## PI 18:0_24:2

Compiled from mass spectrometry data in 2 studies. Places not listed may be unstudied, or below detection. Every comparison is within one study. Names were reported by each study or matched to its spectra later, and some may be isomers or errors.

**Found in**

• K562 cells (Homo sapiens) — 1 study
• blood plasma (Homo sapiens) — 1 study

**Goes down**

• human K562 cells; 1000 nM methotrexate (24 h) vs vehicle: 1.9× (n=10)